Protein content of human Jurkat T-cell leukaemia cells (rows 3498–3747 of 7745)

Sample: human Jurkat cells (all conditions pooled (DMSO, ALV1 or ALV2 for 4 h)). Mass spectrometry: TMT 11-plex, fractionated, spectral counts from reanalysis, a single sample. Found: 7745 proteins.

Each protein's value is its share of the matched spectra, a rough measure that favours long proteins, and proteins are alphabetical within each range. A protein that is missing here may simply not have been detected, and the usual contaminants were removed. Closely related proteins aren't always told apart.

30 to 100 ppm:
- Palmitoyl-protein thioesterase ABHD10, mitochondrial (ABHD10) [Q9NUJ1]
- Ankyrin repeat- and BTB/POZ domain-containing protein 3 (ABTB3) [A6QL63]
- Acyl-coenzyme A thioesterase 13 (ACOT13) [Q9NPJ3]
- tRNA-specific adenosine deaminase 1 (ADAT1) [Q9BUB4]
- Adipocyte enhancer-binding protein 1 (AEBP1) [Q8IUX7]
- Zinc finger protein AEBP2 (AEBP2) [Q6ZN18]
- Axin interactor, dorsalization-associated protein (AIDA) [Q96BJ3]
- RAC-alpha serine/threonine-protein kinase (AKT1) [P31749]
- Aldehyde dehydrogenase family 3 member A2 (ALDH3A2) [P51648]
- Angiomotin-like protein 1 (AMOTL1) [Q8IY63]
- Arfaptin-2 (ARFIP2) [P53365]
- Rho GTPase-activating protein 10 (ARHGAP10) [A1A4S6]
- Rho GTPase-activating protein 19 (ARHGAP19) [Q14CB8]
- Beta-arrestin-1 (ARRB1) [P49407]
- Outer mitochondrial transmembrane helix translocase (ATAD1) [Q8NBU5]
- Cyclic AMP-dependent transcription factor ATF-2 (ATF2) [P15336]
- V-type proton ATPase subunit G 1 (ATP6V1G1) [O75348]
- Probable phospholipid-transporting ATPase IIB (ATP9B) [O43861]
- BAG family molecular chaperone regulator 4 (BAG4) [O95429]
- HMG box transcription factor BBX (BBX) [Q8WY36]
- Calmodulin-1 (CALM1) [P0DP23]
- Calcium/calmodulin-dependent protein kinase kinase 2 (CAMKK2) [Q96RR4]
- Probable cysteine--tRNA ligase, mitochondrial (CARS2) [Q9HA77]
- Coiled-coil domain-containing protein 14 (CCDC14) [Q49A88]
- Coiled-coil domain-containing protein 18 (CCDC18) [Q5T9S5]
- Coiled-coil domain-containing protein 91 (CCDC91) [Q7Z6B0]
- T-cell surface glycoprotein CD3 delta chain (CD3D) [P04234]
- T-cell surface glycoprotein CD3 gamma chain (CD3G) [P09693]
- Leukocyte surface antigen CD47 (CD47) [Q08722]
- Cell division cycle protein 20 homolog (CDC20) [Q12834]
- Cell division cycle-associated protein 7 (CDCA7) [Q9BWT1]
- Cyclin-dependent kinase 9 (CDK9) [P50750]
- Centromere protein Q (CENPQ) [Q7L2Z9]
- Centrosomal protein of 120 kDa (CEP120) [Q8N960]
- Centrosomal protein of 44 kDa (CEP44) [Q9C0F1]
- Centrosomal protein of 72 kDa (CEP72) [Q9P209]
- Cilia- and flagella-associated protein 298 (CFAP298) [P57076]
- Charged multivesicular body protein 1a (CHMP1A) [Q9HD42]
- Corepressor interacting with RBPJ 1 (CIR1) [Q86X95]
- Cyclin-dependent kinases regulatory subunit 1 (CKS1B) [P61024]
- Dual specificity protein kinase CLK3 (CLK3) [P49761]
- Clathrin light chain A (CLTA) [P09496]
- Clathrin light chain B (CLTB) [P09497]
- Conserved oligomeric Golgi complex subunit 2 (COG2) [Q14746]
- COP9 signalosome complex subunit 7a (COPS7A) [Q9UBW8]
- Lysosomal protective protein (CTSA) [P10619]
- Src substrate cortactin (CTTN) [Q14247]
- Protein CUSTOS (CUSTOS) [Q96C57]
- Copper homeostasis protein cutC homolog (CUTC) [Q9NTM9]
- Uncharacterized protein CXorf38 (CXorf38) [Q8TB03]
- Cytochrome c1, heme protein, mitochondrial (CYC1) [P08574]
- Cytohesin-1 (CYTH1) [Q15438]
- DDB1- and CUL4-associated factor 7 (DCAF7) [P61962]
- DENN domain-containing protein 3 (DENND3) [A2RUS2]
- Protein DENND6A (DENND6A) [Q8IWF6]
- DnaJ homolog subfamily B member 12 (DNAJB12) [Q9NXW2]
- Docking protein 2 (DOK2) [O60496]
- Sister chromatid cohesion protein DCC1 (DSCC1) [Q9BVC3]
- Protein EFR3 homolog A (EFR3A) [Q14156]
- Eukaryotic translation initiation factor 1A, Y-chromosomal (EIF1AY) [O14602]
- Elongator complex protein 4 (ELP4) [Q96EB1]
- ER membrane protein complex subunit 2 (EMC2) [Q15006]
- ER membrane protein complex subunit 8 (EMC8) [O43402]
- Alpha-endosulfine (ENSA) [O43768]
- Ectopic P granules protein 5 homolog (EPG5) [Q9HCE0]
- Epsin-1 (EPN1) [Q9Y6I3]
- GTPase Era, mitochondrial (ERAL1) [O75616]
- Endoplasmic reticulum-Golgi intermediate compartment protein 1 (ERGIC1) [Q969X5]
- Ethanolamine kinase 1 (ETNK1) [Q9HBU6]
- Exosome complex component RRP45 (EXOSC9) [Q06265]
- Fanconi anemia group A protein (FANCA) [O15360]
- F-box only protein 30 (FBXO30) [Q8TB52]
- F-box/WD repeat-containing protein 11 (FBXW11) [Q9UKB1]
- Four and a half LIM domains protein 2 (FHL2) [Q14192]
- FLYWCH family member 2 (FLYWCH2) [Q96CP2]
- FAD-dependent oxidoreductase domain-containing protein 1 (FOXRED1) [Q96CU9]
- FSD1-like protein (FSD1L) [Q9BXM9]
- Large ribosomal subunit protein mL64 (GADD45GIP1) [Q8TAE8]
- Glutamine amidotransferase-like class 1 domain-containing protein 3, mitochondrial (GATD3) [P0DPI2]
- Glutaryl-CoA dehydrogenase, mitochondrial (GCDH) [Q92947]
- Ganglioside-induced differentiation-associated protein 2 (GDAP2) [Q9NXN4]
- Gamma-glutamyl hydrolase (GGH) [Q92820]
- PDZ domain-containing protein GIPC1 (GIPC1) [O14908]
- Glycerol kinase (GK) [P32189]
- Alpha-galactosidase A (GLA) [P06280]
- Guanine nucleotide-binding protein subunit beta-like protein 1 (GNB1L) [Q9BYB4]
- Protein GOLM2 (GOLM2) [Q6P4E1]
- Phospholipid hydroperoxide glutathione peroxidase GPX4 (GPX4) [P36969]
- Glutathione S-transferase C-terminal domain-containing protein (GSTCD) [Q8NEC7]
- Maleylacetoacetate isomerase (GSTZ1) [O43708]
- GTP-binding protein 10 (GTPBP10) [A4D1E9]
- Host cell factor 2 (HCFC2) [Q9Y5Z7]
- HEAT repeat-containing protein 6 (HEATR6) [Q6AI08]
- HLA class I histocompatibility antigen, B alpha chain (HLA-B) [P01889]
- Abasic site processing protein HMCES (HMCES) [Q96FZ2]
- High mobility group protein HMG-I/HMG-Y (HMGA1) [P17096]
- BLOC-2 complex member HPS3 (HPS3) [Q969F9]
- BLOC-2 complex member HPS5 (HPS5) [Q9UPZ3]
- Isopentenyl-diphosphate Delta-isomerase 1 (IDI1) [Q13907]
- 2-hydroxyacyl-CoA lyase 2 (ILVBL) [A1L0T0]
- Integrator complex subunit 14 (INTS14) [Q96SY0]
- Importin-13 (IPO13) [O94829]
- IQ motif and SEC7 domain-containing protein 1 (IQSEC1) [Q6DN90]
- Integrin alpha-5 (ITGA5) [P08648]
- Integrin alpha-V (ITGAV) [P06756]
- KH homology domain-containing protein 4 (KHDC4) [Q7Z7F0]
- L-2-hydroxyglutarate dehydrogenase, mitochondrial (L2HGDH) [Q9H9P8]
- Lethal(3)malignant brain tumor-like protein 3 (L3MBTL3) [Q96JM7]
- Endoribonuclease LACTB2 (LACTB2) [Q53H82]
- Ragulator complex protein LAMTOR1 (LAMTOR1) [Q6IAA8]
- Serine/threonine-protein kinase LATS1 (LATS1) [O95835]
- LIM domain-binding protein 1 (LDB1) [Q86U70]
- RNA polymerase-associated protein LEO1 (LEO1) [Q8WVC0]
- LIM domain kinase 1 (LIMK1) [P53667]
- Lysophosphatidylcholine acyltransferase 1 (LPCAT1) [Q8NF37]
- Leucine-rich repeat and calponin homology domain-containing protein 1 (LRCH1) [Q9Y2L9]
- Volume-regulated anion channel subunit LRRC8A (LRRC8A) [Q8IWT6]
- Protein LZIC (LZIC) [Q8WZA0]
- Dolichyl-diphosphooligosaccharide--protein glycosyltransferase subunit MAGT1 (MAGT1) [Q9H0U3]
- Mucosa-associated lymphoid tissue lymphoma translocation protein 1 (MALT1) [Q9UDY8]
- Alpha-mannosidase 2 (MAN2A1) [Q16706]
- Dual specificity mitogen-activated protein kinase kinase 2 (MAP2K2) [P36507]
- MAP7 domain-containing protein 1 (MAP7D1) [Q3KQU3]
- MAP/microtubule affinity-regulating kinase 3 (MARK3) [P27448]
- Methionine--tRNA ligase, mitochondrial (MARS2) [Q96GW9]
- Mitochondrial antiviral-signaling protein (MAVS) [Q7Z434]
- Mediator of RNA polymerase II transcription subunit 20 (MED20) [Q9H944]
- Menin (MEN1) [O00255]
- N(6)-adenosine-methyltransferase non-catalytic subunit METTL14 (METTL14) [Q9HCE5]
- Methyltransferase-like 26 (METTL26) [Q96S19]
- Protein MIX23 (MIX23) [Q4VC31]
- Multiple myeloma tumor-associated protein 2 (MMTAG2) [Q9BU76]
- ATPase MORC2 (MORC2) [Q9Y6X9]
- E3 ubiquitin-protein ligase MSL2 (MSL2) [Q9HCI7]
- Metastasis-associated protein MTA3 (MTA3) [Q9BTC8]
- Mdm2-binding protein (MTBP) [Q96DY7]
- Translation initiation factor IF-2, mitochondrial (MTIF2) [P46199]
- Myotubularin-related protein 12 (MTMR12) [Q9C0I1]
- Transcriptional activator Myb (MYB) [P10242]
- Asparaginyl-tRNA synthetase (NARS2) [Q96I59]
- Condensin-2 complex subunit H2 (NCAPH2) [Q6IBW4]
- NADH dehydrogenase [ubiquinone] 1 alpha subcomplex subunit 10, mitochondrial (NDUFA10) [O95299]
- NADH dehydrogenase [ubiquinone] 1 alpha subcomplex subunit 12 (NDUFA12) [Q9UI09]
- Neuroguidin (NGDN) [Q8NEJ9]
- H/ACA ribonucleoprotein complex subunit 2 (NHP2) [Q9NX24]
- NIF3-like protein 1 (NIF3L1) [Q9GZT8]
- Protein NipSnap homolog 2 (NIPSNAP2) [O75323]
- Neuroplastin (NPTN) [Q9Y639]
- Kinetochore-associated protein NSL1 homolog (NSL1) [Q96IY1]
- Non-structural maintenance of chromosomes element 3 homolog (NSMCE3) [Q96MG7]
- Cytosolic 5'-nucleotidase 3A (NT5C3A) [Q9H0P0]
- 5'-nucleotidase domain-containing protein 2 (NT5DC2) [Q9H857]
- OCIA domain-containing protein 1 (OCIAD1) [Q9NX40]
- 5-oxoprolinase (OPLAH) [O14841]
- Origin recognition complex subunit 5 (ORC5) [O43913]
- OTU domain-containing protein 5 (OTUD5) [Q96G74]
- ATPase PAAT (PAAT) [Q9H8K7]
- Polyadenylate-binding protein-interacting protein 1 (PAIP1) [Q9H074]
- Pantothenate kinase 2, mitochondrial (PANK2) [Q9BZ23]
- Pre-B-cell leukemia transcription factor 2 (PBX2) [P40425]
- Propionyl-CoA carboxylase alpha chain, mitochondrial (PCCA) [P05165]
- Prenylcysteine oxidase 1 (PCYOX1) [Q9UHG3]
- Choline-phosphate cytidylyltransferase A (PCYT1A) [P49585]
- PDZ and LIM domain protein 7 (PDLIM7) [Q9NR12]
- E3 ubiquitin-protein ligase pellino homolog 2 (PELI2) [Q9HAT8]
- Period circadian protein homolog 1 (PER1) [O15534]
- Phosphorylated adapter RNA export protein (PHAX) [Q9H814]
- PHD finger protein 10 (PHF10) [Q8WUB8]
- Phosphatidylinositol 5-phosphate 4-kinase type-2 gamma (PIP4K2C) [Q8TBX8]
- Pleckstrin homology domain-containing family A member 5 (PLEKHA5) [Q9HAU0]
- Pleckstrin homology domain-containing family G member 2 (PLEKHG2) [Q9H7P9]
- Multifunctional procollagen lysine hydroxylase and glycosyltransferase LH3 (PLOD3) [O60568]
- Protein O-glucosyltransferase 2 (POGLUT2) [Q6UW63]
- Phosphopantothenate--cysteine ligase (PPCS) [Q9HAB8]
- Serine/threonine-protein phosphatase 2A 56 kDa regulatory subunit epsilon isoform (PPP2R5E) [Q16537]
- Guanine nucleotide-exchange factor SEC12 (PREB) [Q9HCU5]
- Protein kinase C iota type (PRKCI) [P41743]
- Pre-mRNA-splicing factor 38B (PRPF38B) [Q5VTL8]
- Prostaglandin E synthase 2 (PTGES2) [Q9H7Z7]
- Protein tyrosine phosphatase type IVA 2 (PTP4A2) [Q12974]
- Pyrroline-5-carboxylate reductase 3 (PYCR3) [Q53H96]
- Dihydropteridine reductase (QDPR) [P09417]
- RPA-related protein RADX (RADX) [Q6NSI4]
- Guanine nucleotide exchange factor subunit RIC1 (RIC1) [Q4ADV7]
- Regulator of MON1-CCZ1 complex (RMC1) [Q96DM3]
- E3 ubiquitin-protein ligase RNF114 (RNF114) [Q9Y508]
- E3 ubiquitin-protein ligase RNF169 (RNF169) [Q8NCN4]
- Small ribosomal subunit protein uS19 (RPS15) [P62841]
- Ribosomal protein S6 kinase beta-1 (RPS6KB1) [P23443]
- Ras suppressor protein 1 (RSU1) [Q15404]
- Sterile alpha motif domain-containing protein 1 (SAMD1) [Q6SPF0]
- Histone deacetylase complex subunit SAP130 (SAP130) [Q9H0E3]
- Secretory carrier-associated membrane protein 3 (SCAMP3) [O14828]
- Selenocysteine lyase (SCLY) [Q96I15]
- Serologically defined colon cancer antigen 8 (SDCCAG8) [Q86SQ7]
- Selenocysteine insertion sequence-binding protein 2 (SECISBP2) [Q96T21]
- Serine/threonine-protein kinase SIK3 (SIK3) [Q9Y2K2]
- Ski oncogene (SKI) [P12755]
- SRA stem-loop-interacting RNA-binding protein, mitochondrial (SLIRP) [Q9GZT3]
- Survival motor neuron protein (SMN1) [Q16637]
- Protein-lysine N-methyltransferase SMYD4 (SMYD4) [Q8IYR2]
- Protein-lysine N-trimethyltransferase SMYD5 (SMYD5) [Q6GMV2]
- U4/U6.U5 small nuclear ribonucleoprotein 27 kDa protein (SNRNP27) [Q8WVK2]
- Sorting nexin-12 (SNX12) [Q9UMY4]
- Nuclear body protein SP140-like protein (SP140L) [Q9H930]
- Sperm-associated antigen 7 (SPAG7) [O75391]
- Serine palmitoyltransferase 1 (SPTLC1) [O15269]
- AMSH-like protease (STAMBPL1) [Q96FJ0]
- Syntaxin-18 (STX18) [Q9P2W9]
- Syntaxin-5 (STX5) [Q13190]
- Surfeit locus protein 4 (SURF4) [O15260]
- Translational activator of cytochrome c oxidase 1 (TACO1) [Q9BSH4]
- TBC1 domain family member 13 (TBC1D13) [Q9NVG8]
- TBC1 domain family member 22B (TBC1D22B) [Q9NU19]
- Tubulin-specific chaperone C (TBCC) [Q15814]
- Testis-expressed protein 30 (TEX30) [Q5JUR7]
- Mitochondrial import inner membrane translocase subunit TIM50 (TIMM50) [Q3ZCQ8]
- Protein TMED8 (TMED8) [Q6PL24]
- Transmembrane protein 131-like (TMEM131L) [A2VDJ0]
- Transmembrane protein 209 (TMEM209) [Q96SK2]
- Transmembrane protein 263 (TMEM263) [Q8WUH6]
- TOX high mobility group box family member 4 (TOX4) [O94842]
- TNF receptor-associated factor 2 (TRAF2) [Q12933]
- TNF receptor-associated factor 6 (TRAF6) [Q9Y4K3]
- TRAF-type zinc finger domain-containing protein 1 (TRAFD1) [O14545]
- tRNA:m(4)X modification enzyme TRM13 homolog (TRMT13) [Q9NUP7]
- Mitochondrial tRNA-specific 2-thiouridylase 1 (TRMU) [O75648]
- Tetratricopeptide repeat protein 19, mitochondrial (TTC19) [Q6DKK2]
- Speckle targeted PIP5K1A-regulated poly(A) polymerase (TUT1) [Q9H6E5]
- Ubiquitin-conjugating enzyme E2 R2 (UBE2R2) [Q712K3]
- Ubiquitin-conjugating enzyme E2 T (UBE2T) [Q9NPD8]
- Ubiquitin-conjugating enzyme E2 variant 1 (UBE2V1) [Q13404]
- Uracil-DNA glycosylase (UNG) [P13051]
- Ubiquitin carboxyl-terminal hydrolase 25 (USP25) [Q9UHP3]
- Vacuolar protein sorting-associated protein 29 (VPS29) [Q9UBQ0]
- Vacuolar protein sorting-associated protein 37B (VPS37B) [Q9H9H4]
- Vacuolar protein sorting-associated protein 41 homolog (VPS41) [P49754]
- WAS protein family homolog 2 (WASH2P) [Q6VEQ5]
- WD repeat-containing protein 35 (WDR35) [Q9P2L0]
- tRNA (guanine-N(7)-)-methyltransferase non-catalytic subunit WDR4 (WDR4) [P57081]
- WD repeat-containing protein 46 (WDR46) [O15213]
- Integrator complex assembly factor WDR73 (WDR73) [Q6P4I2]
- WD repeat-containing protein 91 (WDR91) [A4D1P6]
- Wee1-like protein kinase (WEE1) [P30291]
- WD repeat domain phosphoinositide-interacting protein 2 (WIPI2) [Q9Y4P8]
- WW domain-containing oxidoreductase (WWOX) [Q9NZC7]
- YEATS domain-containing protein 4 (YEATS4) [O95619]
- Zinc finger MYND domain-containing protein 11 (ZMYND11) [Q15326]
- Zinc finger protein 280C (ZNF280C) [Q8ND82]
- Zinc finger protein 407 (ZNF407) [Q9C0G0]